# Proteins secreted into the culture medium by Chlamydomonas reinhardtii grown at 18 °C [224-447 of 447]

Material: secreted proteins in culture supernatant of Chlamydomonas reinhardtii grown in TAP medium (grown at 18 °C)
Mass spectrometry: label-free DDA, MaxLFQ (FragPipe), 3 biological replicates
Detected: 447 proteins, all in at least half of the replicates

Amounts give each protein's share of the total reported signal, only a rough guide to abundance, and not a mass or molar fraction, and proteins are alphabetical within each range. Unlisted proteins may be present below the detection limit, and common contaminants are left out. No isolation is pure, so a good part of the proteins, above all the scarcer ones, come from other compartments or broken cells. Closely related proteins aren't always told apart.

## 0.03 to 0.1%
Gene name	Description
CHLRE_01g028850v5	Uncharacterized protein
CHLRE_01g040000v5	Uncharacterized protein
CHLRE_02g075400v5	Uncharacterized protein
CHLRE_02g080150v5	Flagellar associated protein
CHLRE_02g085950v5	Uncharacterized protein
CHLRE_02g102250v5	40S ribosomal protein S3
CHLRE_03g144647v5	Uncharacterized protein
CHLRE_03g171200v5	Apyrase
CHLRE_03g203569v5	Uncharacterized protein
CHLRE_03g204129v5	Pherophorin domain-containing protein
CHLRE_03g204250v5	Adenosylhomocysteinase
CHLRE_03g204450v5	4Fe-4S ferredoxin-type domain-containing protein
CHLRE_05g244350v5	Uncharacterized protein
CHLRE_06g257150v5	Uncharacterized protein
CHLRE_06g278161v5	Peptidase M11 gametolysin domain-containing protein
CHLRE_06g282800v5	isocitrate lyase
CHLRE_06g289550v5	Uncharacterized protein
CHLRE_06g307750v5	Uncharacterized protein
CHLRE_09g389689v5	aspartate-semialdehyde dehydrogenase
CHLRE_09g392350v5	RRM domain-containing protein
CHLRE_09g408300v5	Uncharacterized protein
CHLRE_10g421300v5	Uncharacterized protein
CHLRE_10g459250v5	Uncharacterized protein
CHLRE_11g467539v5	Uncharacterized protein
CHLRE_11g467770v5	Phosphoglycerate kinase
CHLRE_11g476750v5	Ferredoxin--NADP reductase, chloroplastic
CHLRE_11g477100v5	Uncharacterized protein
CHLRE_11g478800v5	Uncharacterized protein
CHLRE_12g493950v5	Uncharacterized protein
CHLRE_12g498250v5	Uncharacterized protein
CHLRE_12g531550v5	Eukaryotic translation initiation factor 2 subunit beta
CHLRE_12g535851v5	Uncharacterized protein
CHLRE_12g544450v5	Flagellar associated protein
CHLRE_13g590750v5	Histone H2B
CHLRE_14g628350v5	Uncharacterized protein
CHLRE_15g641000v5	RanBD1 domain-containing protein
CHLRE_16g650600v5	Tyrosine-protein kinase ephrin type A/B receptor-like domain-containing protein
CHLRE_16g673050v5	Uncharacterized protein
CHLRE_16g690950v5	Pyrrolo-quinoline quinone repeat domain-containing protein
CHLRE_16g693200v5	Uncharacterized protein
CHLRE_16g693450v5	WSC domain-containing protein
CHLRE_17g742450v5	glutathione transferase
Cre03.g194850_4532.1.p	
Cre06.g251500_4532.1.p	
Cre16.g801871_4532.1.p	
RPL44	Large ribosomal subunit protein eL42

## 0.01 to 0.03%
Gene or accession	Protein name
ATP2	ATP synthase subunit beta, mitochondrial
ATPC	ATP synthase gamma chain, chloroplastic
CHLREDRAFT_126059	Small ribosomal subunit protein uS2
CHLRE_01g002300v5	Peptidyl-prolyl cis-trans isomerase
CHLRE_01g004900v5	DJ-1/PfpI domain-containing protein
CHLRE_01g007700v5	Cytosol aminopeptidase domain-containing protein
CHLRE_01g010450v5	WW domain-containing protein
CHLRE_01g023350v5	Peptidase M3A/M3B catalytic domain-containing protein
CHLRE_01g025750v5	M23ase beta-sheet core domain-containing protein
CHLRE_01g026500v5	Peptidase A1 domain-containing protein
CHLRE_01g028950v5	Rhodanese domain-containing protein
CHLRE_01g031450v5	Uncharacterized protein
CHLRE_01g042300v5	SRCR domain-containing protein
CHLRE_01g047265v5	Pherophorin domain-containing protein
CHLRE_01g054800v5	Paladin
CHLRE_02g081700v5	Pherophorin domain-containing protein
CHLRE_02g084450v5	Fe2OG dioxygenase domain-containing protein
CHLRE_02g089500v5	Hydroxyproline-rich glycoprotein
CHLRE_02g090050v5	Uncharacterized protein
CHLRE_02g091100v5	Ribosomal protein L15
CHLRE_02g093650v5	Uncharacterized protein
CHLRE_02g094600v5	CUB domain-containing protein
CHLRE_02g097900v5	Aspartate aminotransferase
CHLRE_02g103550v5	Uncharacterized protein
CHLRE_02g104650v5	RRM domain-containing protein
CHLRE_02g108450v5	Uncharacterized protein
CHLRE_02g120200v5	Uncharacterized protein
CHLRE_02g143900v5	GDSL esterase/lipase
CHLRE_03g145967v5	tRNA-binding domain-containing protein
CHLRE_03g164000v5	Uncharacterized protein
CHLRE_03g166050v5	Uncharacterized protein
CHLRE_03g173350v5	CR074 protein
CHLRE_03g180250v5	inositol-3-phosphate synthase
CHLRE_03g191050v5	GTP-binding nuclear protein
CHLRE_03g200050v5	EF-hand domain-containing protein
CHLRE_03g204601v5	Adenosine kinase
CHLRE_03g213537v5	Nascent polypeptide-associated complex subunit beta
CHLRE_04g227800v5	LysM domain-containing protein
CHLRE_05g233050v5	Uncharacterized protein
CHLRE_05g233305v5	Uncharacterized protein
CHLRE_05g235950v5	Uncharacterized protein
CHLRE_05g240650v5	DnaJ-like protein
CHLRE_05g241100v5	Uncharacterized protein
CHLRE_05g243450v5	Galactose oxidase-like Early set domain-containing protein
CHLRE_06g258800v5	Pherophorin domain-containing protein
CHLRE_06g258950v5	Pherophorin domain-containing protein
CHLRE_06g262100v5	glutathione-disulfide reductase
CHLRE_06g272850v5	Uncharacterized protein
CHLRE_06g276550v5	Histone H2B
CHLRE_06g278162v5	Pherophorin-C3 protein
CHLRE_06g278164v5	Peptidase M11 gametolysin domain-containing protein
CHLRE_06g278210v5	phosphoglucomutase (alpha-D-glucose-1,6-bisphosphate-dependent)
CHLRE_06g278252v5	Glyoxal or galactose oxidase
CHLRE_06g298100v5	Uncharacterized protein
CHLRE_07g315050v5	folate gamma-glutamyl hydrolase
CHLRE_07g318450v5	Protein transport protein Sec61 subunit beta
CHLRE_07g346698v5	Pherophorin domain-containing protein
CHLRE_07g354200v5	glyceraldehyde-3-phosphate dehydrogenase (NADP(+)) (phosphorylating)
CHLRE_08g360900v5	Uncharacterized protein
CHLRE_08g360950v5	Uncharacterized protein
CHLRE_08g361250v5	Uncharacterized protein
CHLRE_08g364100v5	Uncharacterized protein
CHLRE_08g372100v5	Uncharacterized protein
CHLRE_08g376950v5	Peptidase M11 gametolysin domain-containing protein
CHLRE_09g389150v5	Uncharacterized protein
CHLRE_09g390615v5	Fungal lipase-type domain-containing protein
CHLRE_09g392655v5	C2 NT-type domain-containing protein
CHLRE_09g401900v5	VWFA domain-containing protein
CHLRE_09g405800v5	CBS domain-containing protein
CHLRE_09g406600v5	Uncharacterized protein
CHLRE_09g410150v5	EF-hand domain-containing protein
CHLRE_09g411100v5	Plectin/eS10 N-terminal domain-containing protein
CHLRE_10g417600v5	Apple domain-containing protein
CHLRE_10g422000v5	tRNA (guanine(26)-N(2))-dimethyltransferase
CHLRE_10g427700v5	RNA helicase
CHLRE_10g430400v5	Ribosomal protein L37
CHLRE_10g434600v5	Ion transport domain-containing protein
CHLRE_10g439900v5	Uncharacterized protein
CHLRE_10g440050v5	NAD-dependent epimerase/dehydratase domain-containing protein
CHLRE_10g441200v5	HTH La-type RNA-binding domain-containing protein
CHLRE_10g441400v5	Nop domain-containing protein
CHLRE_10g441450v5	Kri1-like C-terminal domain-containing protein
CHLRE_10g447100v5	Mitochondrial glycoprotein
CHLRE_10g455300v5	Small nuclear ribonucleoprotein Sm D3
CHLRE_10g463370v5	Uncharacterized protein
CHLRE_11g467691v5	Uncharacterized protein
CHLRE_11g467723v5	3-oxoacyl-[acyl-carrier-protein] synthase
CHLRE_11g479050v5	peptidylprolyl isomerase
CHLRE_12g489153v5	60S ribosomal protein L31
CHLRE_12g492600v5	FAS1 domain-containing protein
CHLRE_12g497300v5	Rhodanese domain-containing protein
CHLRE_12g498850v5	cathepsin X
CHLRE_12g513150v5	DEK-C domain-containing protein
CHLRE_12g515850v5	DNA sliding clamp PCNA
CHLRE_12g520500v5	60S acidic ribosomal protein P0
CHLRE_12g524400v5	HP domain-containing protein
CHLRE_12g528750v5	Uncharacterized protein
CHLRE_12g529600v5	DNA-directed RNA polymerase subunit
CHLRE_12g537250v5	Plastocyanin-like domain-containing protein
CHLRE_12g551050v5	Nucleoplasmin-like domain-containing protein
CHLRE_14g619550v5	Proteasome subunit alpha type-3
CHLRE_15g635600v5	NAC-A/B domain-containing protein
CHLRE_15g639100v5	Uncharacterized protein
CHLRE_16g652200v5	Peptidase M11 gametolysin domain-containing protein
CHLRE_16g657200v5	Glyoxal or galactose oxidase
CHLRE_16g659950v5	Uncharacterized protein
CHLRE_16g671400v5	Arylsulfatase
CHLRE_17g702550v5	Transcription elongation factor 1 homolog
CHLRE_17g709700v5	Uncharacterized protein
CHLRE_17g717950v5	Pherophorin domain-containing protein
CHLRE_17g721500v5	Starch synthase, chloroplastic/amyloplastic
CHLRE_17g727950v5	26S proteasome non-ATPase regulatory subunit 1 homolog
Cre03.g800285_4532.1.p	
Cre04.g229300_4532.1.p	
Cre04.g232104_4532.1.p	
Cre05.g800511_4532.1.p	
Cre06.g257500_4532.1.p	
Cre09.g800985_4532.1.p	
Cre10.g434650_4532.1.p	
Cre10.g435800_4532.1.p	
Cre16.g673650_4532.1.p	
CreCp.g802267_4532.1.p	
CreCp.g802278_4532.1.p	
CreCp.g802300_4532.1.p	
CreCp.g802310_4532.1.p	
CreCp.g802313_4532.1.p	
CreCp.g802323_4532.1.p	
CYC1	Cytochrome c
GBLP	Small ribosomal subunit protein RACK1
GP1	Vegetative cell wall protein gp1
P52908	14-3-3-like protein
P53498	Actin
PETO	Cytochrome b6-f complex subunit petO, chloroplastic
PHOT	Phototropin
ppa1	Soluble inorganic pyrophosphatase 1, chloroplastic
PSBQ	Oxygen-evolving enhancer protein 3, chloroplastic
TUBB1	Tubulin beta-1/beta-2 chain

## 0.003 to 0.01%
Gene	Protein
CHLRE_01g010400v5	Uncharacterized protein
CHLRE_01g021500v5	Choline transporter-like protein
CHLRE_01g030850v5	Proteasome subunit alpha type
CHLRE_01g033550v5	protein disulfide-isomerase
CHLRE_02g077300v5	rRNA 2'-O-methyltransferase fibrillarin
CHLRE_02g119550v5	Uncharacterized protein
CHLRE_02g142687v5	ADP-ribosylation factor
CHLRE_03g146187v5	Probable N-acetyl-gamma-glutamyl-phosphate reductase, chloroplastic
CHLRE_03g181300v5	3-phosphoshikimate 1-carboxyvinyltransferase
CHLRE_03g193700v5	AB hydrolase-1 domain-containing protein
CHLRE_03g204500v5	Uncharacterized protein
CHLRE_04g230536v5	SRCR domain-containing protein
CHLRE_05g234661v5	AAA+ ATPase domain-containing protein
CHLRE_05g240900v5	Kringle domain-containing protein
CHLRE_06g281450v5	SRCR domain-containing protein
CHLRE_07g325734v5	Nucleoside diphosphate kinase
CHLRE_07g335400v5	ABC transporter domain-containing protein
CHLRE_08g358540v5	YdbS-like PH domain-containing protein
CHLRE_08g361850v5	Uncharacterized protein
CHLRE_08g364151v5	Pherophorin domain-containing protein
CHLRE_10g418100v5	Proteasome subunit alpha type
CHLRE_10g424400v5	Proteasome subunit beta
CHLRE_10g452250v5	Pherophorin domain-containing protein
CHLRE_12g484700v5	Uncharacterized protein
CHLRE_12g485150v5	Glyceraldehyde-3-phosphate dehydrogenase
CHLRE_12g507150v5	Uncharacterized protein
CHLRE_12g525200v5	Nucleolar protein 56
CHLRE_12g556750v5	Uncharacterized protein
CHLRE_14g625400v5	AAA+ ATPase domain-containing protein
CHLRE_14g626900v5	Phosphomannomutase
CHLRE_15g640600v5	Intradiol ring-cleavage dioxygenases domain-containing protein
CHLRE_16g656250v5	Uncharacterized protein
CHLRE_16g682725v5	Uncharacterized protein
CHLRE_17g705400v5	Proteasome subunit alpha type
CHLRE_17g706600v5	Uncharacterized protein
CHLRE_17g717900v5	Pherophorin domain-containing protein
CHLRE_17g744897v5	Uncharacterized protein
Cre01.g052250_4532.1.p	
Cre03.g800287_4532.1.p	
CreCp.g802283_4532.1.p	
P04352	Calmodulin